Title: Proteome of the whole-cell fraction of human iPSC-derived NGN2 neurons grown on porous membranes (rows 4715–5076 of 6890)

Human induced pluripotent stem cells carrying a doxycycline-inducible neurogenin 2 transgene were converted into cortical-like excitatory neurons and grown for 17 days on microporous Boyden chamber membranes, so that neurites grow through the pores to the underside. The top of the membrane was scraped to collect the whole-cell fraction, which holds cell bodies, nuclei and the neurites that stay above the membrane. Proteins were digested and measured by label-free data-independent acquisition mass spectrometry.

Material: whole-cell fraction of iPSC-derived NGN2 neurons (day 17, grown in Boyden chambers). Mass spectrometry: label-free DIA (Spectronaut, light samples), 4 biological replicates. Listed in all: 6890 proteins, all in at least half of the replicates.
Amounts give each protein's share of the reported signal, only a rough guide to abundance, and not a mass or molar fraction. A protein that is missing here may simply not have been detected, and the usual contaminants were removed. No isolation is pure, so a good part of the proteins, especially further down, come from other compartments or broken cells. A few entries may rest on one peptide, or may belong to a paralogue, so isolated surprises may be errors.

rank	gene name	abundance (ppm)	known location
4715	TAOK2	16	cytoplasmic vesicle membrane and cytoplasm
4716	CEP131	16	cytoplasm and cytoskeleton
4717	HERC2	16	cytoplasm and cytoskeleton
4718	ZRSR2P1	16	nucleus
4719	CIAO2A	16	cytoplasm
4720	ZMYM4	16	
4721	SKP1	16	
4722	CCDC25	16	cell membrane and endomembrane system
4723	GPAT4	16	endoplasmic reticulum
4724	PDE4DIP	16	Golgi and cytoplasm
4725	SLC16A1	16	cell membrane and basolateral cell membrane
4726	C9orf72	16	cytoplasm and nucleus
4727	NOP58	16	nucleus and nucleolus
4728	POLRMT	16	mitochondrion
4729	TBC1D4	16	cytoplasm
4730	TMF1	16	cytoplasm and nucleus
4731	SLC1A3	16	cell membrane
4732	MAEA	16	cytoplasm and nucleus
4733	NAT1	16	cytoplasm
4734	UTP25	15	nucleus and nucleolus
4735	MAGED1	15	cytoplasm and cell membrane
4736	HCN4	15	cell membrane
4737	TTC4	15	nucleus and nucleoplasm
4738	SLC25A51	15	mitochondrion
4739	YJU2	15	nucleus
4740	NLRX1	15	mitochondrion
4741	SEPTIN4	15	cytoplasm and cell projection
4742	GPC6	15	cell membrane and secreted
4743	CYLD	15	cytoplasm and perinuclear region
4744	NT5DC1	15	
4745	HDAC3	15	nucleus and chromosome
4746	SLC44A1	15	cell membrane and mitochondrion
4747	FECH	15	mitochondrion
4748	INPP1	15	
4749	MOB1B/MOB1A	15	cytoplasm and nucleus
4750	FTSJ1	15	cytoplasm and nucleus
4751	HGH1	15	
4752	DPY19L3	15	endoplasmic reticulum
4753	BCKDHB	15	mitochondrion
4754	TMEM164	15	membrane
4755	LRRN1	15	membrane
4756	TMEM200A	15	membrane
4757	ERCC2	15	nucleus and cytoplasm
4758	GTF3C2	15	nucleus
4759	DGKZ	15	nucleus and cytoplasm
4760	PRTG	15	membrane
4761	TLE3	15	nucleus
4762	ERF	15	nucleus
4763	LRFN3	15	cell membrane and cell projection
4764	THOC7	15	cytoplasm and nucleus
4765	ZNF618	15	nucleus and chromosome
4766	ZWILCH	15	chromosome and centromere
4767	ARIH1	15	cytoplasm and nucleus
4768	UNK	15	cytoplasm
4769	XPO6	15	nucleus and cytoplasm
4770	DUSP23	15	cytoplasm and cytosol
4771	PPP1R9A	15	cytoplasm and cytoskeleton
4772	BDH2	15	cytoplasm
4773	LAMB2	15	secreted and extracellular space
4774	LAMA5	15	secreted and extracellular space
4775	WWP2	15	nucleus
4776	ANO8	15	cell membrane
4777	ITGA1	15	membrane
4778	PWWP2A	15	nucleus
4779	MTCL2	15	cytoplasm and cytoskeleton
4780	SNAP47	15	endomembrane system and cytoplasm
4781	COMMD3	15	cytoplasm and nucleus
4782	EIF2AK3	15	endoplasmic reticulum
4783	BRD7	15	nucleus and chromosome
4784	RIMS3	15	synapse
4785	OSTF1	15	cytoplasm
4786	RIF1	15	nucleus and chromosome
4787	REEP5	15	endoplasmic reticulum and sarcoplasmic reticulum membrane
4788	PGS1	15	mitochondrion
4789	DENND4A	15	nucleus
4790	YIPF4	15	Golgi
4791	TAGLN2	15	
4792	NGLY1	15	cytoplasm
4793	CYP2S1	15	endoplasmic reticulum and microsome membrane
4794	FAM167A	15	
4795	PPWD1	15	nucleus
4796	NDUFA7	15	mitochondrion
4797	BNIP1	15	endoplasmic reticulum and mitochondrion
4798	DNAJB12	15	endoplasmic reticulum and nucleus
4799	CENPC	15	nucleus and chromosome
4800	PIGO	15	endoplasmic reticulum
4801	ARFIP1	15	Golgi
4802	PIGG	15	endoplasmic reticulum
4803	MON1B	15	
4804	PCDHGB7	15	cell membrane
4805	PIK3C3	15	midbody and late endosome
4806	SDK1	15	cell membrane and synapse
4807	PEDS1	15	endoplasmic reticulum
4808	GAK	15	cytoplasm and perinuclear region
4809	PARG	15	nucleus and cytoplasm
4810	SCO2	15	mitochondrion
4811	MROH1	15	lysosome
4812	FUCA2	15	secreted
4813	TP53BP2	15	cytoplasm and perinuclear region
4814	OXSM	15	mitochondrion
4815	SLC35E1	15	membrane
4816	DHPS	15	
4817	UBXN6	15	cytoplasm and cytosol
4818	NF2	15	cell projection and filopodium membrane
4819	FGF13	15	nucleus and cytoplasm
4820	PDLIM7	15	cytoplasm and cytoskeleton
4821	SLC25A40	15	mitochondrion
4822	PUSL1	15	
4823	TRAPPC11	15	Golgi
4824	PEX1	15	cytoplasm and cytosol
4825	BMPR2	15	cell membrane
4826	ZNF638	15	nucleus
4827	ANKRD28	15	nucleus and nucleoplasm
4828	KCMF1	15	cytoplasm and late endosome
4829	FARS2	15	mitochondrion
4830	FUT11	15	endoplasmic reticulum
4831	TSEN34	15	nucleus and nucleolus
4832	SLC25A17	15	cytoplasm and peroxisome
4833	AHNAK	15	nucleus
4834	GCA	15	cytoplasm and cytoplasmic granule membrane
4835	MLF2	15	cytoplasm and nucleus
4836	AFG2B	15	cytoplasm and cytoskeleton
4837	FAH	15	
4838	ABL1	15	cytoplasm and cytoskeleton
4839	ADAM12	15	cell membrane and secreted
4840	BAD	15	mitochondrion and cytoplasm
4841	TRAF3	15	cytoplasm and endosome
4842	DDX28	15	nucleus and mitochondrion
4843	PRMT7	15	cytoplasm and cytosol
4844	PPIP5K1	15	cytoplasm and cytosol
4845	PRDM10	15	nucleus
4846	SAP130	15	nucleus
4847	SF3B5	15	nucleus
4848	OTULIN	15	cytoplasm
4849	DSP	15	cell junction and desmosome
4850	NSUN4	15	mitochondrion
4851	FZD3	15	membrane and cell membrane
4852	SDHC	15	mitochondrion
4853	CGNL1	15	cell junction and tight junction
4854	SCN9A	15	cell membrane and cell projection
4855	USP19	15	endoplasmic reticulum
4856	GTF2E2	15	nucleus
4857	ABHD6	15	late endosome membrane and lysosome
4858	COG6	15	Golgi
4859	CENPB	15	nucleus and chromosome
4860	FXYD6	15	cell membrane
4861	MORF4L2	15	nucleus
4862	GTF2B	15	nucleus and chromosome
4863	GOLGA7	15	Golgi
4864	NME6	15	
4865	POFUT2	15	endoplasmic reticulum and Golgi
4866	FAM114A2	15	
4867	UBE2Q1	15	nucleus and cell projection
4868	IGLON5	15	secreted
4869	TSR2	15	
4870	MAN2C1	15	cytoplasm
4871	TMEM147	15	endoplasmic reticulum and nucleus
4872	RRP1B	15	nucleus and nucleolus
4873	SYN2	15	synapse
4874	ELAPOR1	15	cell membrane and late endosome membrane
4875	ITPA	15	cytoplasm
4876	USP36	15	nucleus and nucleolus
4877	MAPK7	15	cytoplasm and nucleus
4878	GDE1	14	cell membrane and cytoplasmic vesicle membrane
4879	ASAP2	14	cytoplasm and Golgi
4880	GSTCD	14	cytoplasm
4881	GOLM1	14	Golgi
4882	FRG1	14	nucleus and cajal body
4883	MTARC1	14	mitochondrion and membrane
4884	UBP1	14	nucleus
4885	SVIL	14	cell membrane and cytoplasm
4886	NMNAT1	14	nucleus
4887	ARL6	14	cell projection and cilium membrane
4888	POLR2I	14	nucleus and nucleolus
4889	POLG2	14	mitochondrion
4890	ZNF687	14	cytoplasm and nucleus
4891	TSC2	14	lysosome and cytoplasm
4892	CETN2	14	cytoplasm and cytoskeleton
4893	ALK	14	cell membrane
4894	GOLGA4	14	cytoplasm and Golgi
4895	TSC22D2	14	
4896	ANKH	14	cell membrane
4897	TOE1	14	nucleus and nucleolus
4898	BNIP3L/BNIP3	14	nucleus and endoplasmic reticulum
4899	PLPPR2	14	membrane
4900	TCEA2	14	nucleus
4901	PCMTD2	14	cytoplasm
4902	PHF20L1	14	nucleus
4903	INPP5A	14	cell membrane and cell projection
4904	SERINC3	14	cell membrane and Golgi
4905	PLPP6	14	endoplasmic reticulum and nucleus
4906	MED6	14	nucleus
4907	SYNJ1	14	cytoplasm and perinuclear region
4908	SHC1	14	cytoplasm and cell junction
4909	RIMOC1	14	cytoplasm and cytosol
4910	FER	14	cytoplasm and cytoskeleton
4911	ELL	14	nucleus and cajal body
4912	CEP170B	14	cytoplasm and cytoskeleton
4913	NSMCE3	14	cytoplasm and nucleus
4914	UBXN4	14	endoplasmic reticulum and nucleus
4915	IP6K1	14	cytoplasm and nucleus
4916	CSRP2	14	nucleus
4917	TOR1B	14	endoplasmic reticulum and nucleus
4918	DCAF1	14	cytoplasm and nucleus
4919	NCOA2	14	nucleus
4920	LPAR2	14	cell surface and cell membrane
4921	PARP2	14	nucleus and chromosome
4922	SYN3	14	cytoplasmic vesicle and secretory vesicle
4923	STMN4	14	Golgi and cell projection
4924	TFB2M	14	mitochondrion
4925	PURA	14	nucleus
4926	COL18A1	14	secreted and extracellular space
4927	TRIM25	14	cytoplasm and stress granule
4928	POLR3H	14	nucleus
4929	KIAA2013	14	membrane
4930	MINDY1	14	
4931	MEPCE	14	nucleus
4932	ADI1	14	cytoplasm and nucleus
4933	NAV2	14	nucleus
4934	SPTLC2	14	endoplasmic reticulum
4935	AKTIP	14	cytoplasm and cell membrane
4936	GABRB3	14	postsynaptic cell membrane and cell membrane
4937	NIP7	14	nucleus and nucleolus
4938	TTC13	14	
4939	PEX16	14	peroxisome
4940	MAP3K3	14	
4941	ROCK1	14	cytoplasm and cytoskeleton
4942	SPECC1	14	nucleus and membrane
4943	SNX24	14	cytoplasmic vesicle membrane
4944	DESI1	14	cytoplasm and nucleus
4945	TMEM222	14	membrane and cell projection
4946	TCP11L1	14	
4947	RABEPK	14	cytoplasm and endosome membrane
4948	CIT	14	cytoplasm
4949	MOB4	14	cytoplasm and perinuclear region
4950	PPP1R13B	14	cytoplasm and nucleus
4951	BLTP1	14	cell membrane and endoplasmic reticulum
4952	EPHA5	14	cell membrane and cell projection
4953	PALD1	14	cytoplasm and cytosol
4954	EP400	14	nucleus
4955	STAG2	14	nucleus and chromosome
4956	DDX52	14	nucleus and nucleolus
4957	PLCXD3	14	cytoplasm
4958	OSBPL11	14	late endosome membrane and Golgi
4959	ARK2N	14	nucleus
4960	SLC36A1	14	cell membrane and apical cell membrane
4961	MAP3K4	14	cytoplasm and perinuclear region
4962	PHAF1	14	cytoplasm and preautophagosomal structure
4963	DVL1	14	cell membrane and cytoplasm
4964	L1TD1	14	
4965	RAB15	14	cell membrane
4966	LMAN1	14	endoplasmic reticulum and Golgi
4967	HECA	14	
4968	STX6	14	Golgi and recycling endosome membrane
4969	TJP2	14	cell junction and adherens junction
4970	PHAX	14	nucleus and nucleoplasm
4971	CERS1	14	endoplasmic reticulum
4972	YEATS4	14	nucleus
4973	ZER1	14	
4974	GTPBP3	14	mitochondrion and cytoplasm
4975	FKBP1A	14	cytoplasm and cytosol
4976	CCZ1B/CCZ1	14	lysosome
4977	TBCEL	14	cytoplasm and cytoskeleton
4978	SLC38A1	14	cell membrane
4979	KDM4A	14	nucleus
4980	GRK6	14	membrane
4981	MTMR1	14	cell membrane and cytoplasm
4982	MED23	14	nucleus
4983	RGS17	14	membrane and synapse
4984	FAM117B	14	
4985	MAPKAP1	14	cell membrane and endoplasmic reticulum
4986	PEX5L	14	cytoplasm and membrane
4987	DHFR	14	mitochondrion and cytoplasm
4988	ATP6V1F	14	cytoplasmic vesicle and secretory vesicle
4989	TMEM192	14	lysosome and late endosome
4990	RIOK1	14	cytoplasm and cytosol
4991	ARFGAP3	14	cytoplasm and Golgi
4992	UBE2G2	14	endoplasmic reticulum and lipid droplet
4993	CREG1	14	secreted
4994	NR2C2AP	14	nucleus
4995	ISY1	14	nucleus
4996	NFATC2IP	14	nucleus and cytoplasm
4997	HLA-B	14	cell membrane and endoplasmic reticulum
4998	SH3BP1	14	cell projection and cell junction
4999	ASTN1	14	cell membrane and perikaryon
5000	MIOS	14	lysosome
5001	ZFYVE16	14	cytoplasm and early endosome membrane
5002	DENND6B	14	recycling endosome and cytoplasm
5003	LRRFIP1	14	nucleus and cytoplasm
5004	DECR2	14	peroxisome
5005	ZC3H13	14	nucleus and nucleoplasm
5006	TXNDC15	14	cell projection and cilium membrane
5007	VMA22	14	endosome and lysosome
5008	DIRAS2	14	cell membrane
5009	EXTL2	14	endoplasmic reticulum and secreted
5010	CDR2L	14	
5011	CTIF	14	cytoplasm and perinuclear region
5012	YTHDF1	14	cytoplasm and p-body
5013	GDF15	14	secreted
5014	TACC1	14	cytoplasm and nucleus
5015	OTUD6B	14	
5016	CPNE4	14	
5017	DPH1	14	nucleus and cytoplasm
5018	DNAH5	14	cytoplasm and cytoskeleton
5019	TRAF2	14	cytoplasm
5020	RBM6	14	nucleus
5021	NAA16	14	
5022	DOCK4	14	cell membrane and cell projection
5023	SLC35C1	14	Golgi
5024	RAB24	14	cytoplasm and cytosol
5025	RABEP1	14	cytoplasm and early endosome
5026	MOSPD2	13	endoplasmic reticulum
5027	N4BP1	13	cytoplasm and cytosol
5028	CUSTOS	13	nucleus
5029	STRADB	13	nucleus and cytoplasm
5030	RINT1	13	cytoplasm and endoplasmic reticulum
5031	KAT8	13	nucleus and chromosome
5032	LIMD2	13	cytoplasm and nucleus
5033	DHRS7B	13	endoplasmic reticulum
5034	CZIB	13	
5035	ZDHHC6	13	endoplasmic reticulum
5036	ARMH3	13	Golgi and cytoplasm
5037	GREB1L	13	membrane
5038	TDP1	13	nucleus and cytoplasm
5039	NUDT11	13	cytoplasm
5040	C2orf69	13	mitochondrion
5041	BRSK2	13	cytoplasm and cytoskeleton
5042	PRMT3	13	cytoplasm and cytosol
5043	USP34	13	
5044	PRMT2	13	cytoplasm and nucleus
5045	CNR1	13	cell membrane and membrane raft
5046	DIPK1A	13	endoplasmic reticulum
5047	COA1	13	mitochondrion
5048	MLH1	13	nucleus and chromosome
5049	SLC24A2	13	cell membrane
5050	PUS7	13	nucleus
5051	SHROOM2	13	apical cell membrane and cell junction
5052	NQO2	13	cytoplasm
5053	TIMM13	13	mitochondrion
5054	ISG20L2	13	nucleus and nucleolus
5055	ARHGAP26	13	endosome membrane and cytoplasm
5056	CFL2	13	nucleus and cytoplasm
5057	WTAP	13	nucleus and nucleoplasm
5058	SLC44A3	13	membrane
5059	ZGPAT	13	nucleus
5060	PALM2AKAP2	13	apical cell membrane
5061	MIA2	13	endoplasmic reticulum
5062	SENP1	13	nucleus and cytoplasm
5063	HSPA4L	13	cytoplasm and nucleus
5064	SORCS2	13	cell membrane and cell projection
5065	CPPED1	13	cytoplasm
5066	CLN8	13	endoplasmic reticulum
5067	PHF3	13	
5068	CSNK1G1	13	cytoplasm
5069	VWA8	13	mitochondrion and peroxisome
5070	MED11	13	nucleus
5071	ING3	13	nucleus
5072	ABCC1	13	cell membrane and basolateral cell membrane
5073	NDUFB1	13	mitochondrion
5074	CNOT4	13	cytoplasm and nucleus
5075	MRPS30	13	mitochondrion
5076	SYNGR2	13	cytoplasmic vesicle membrane and cytoplasmic vesicle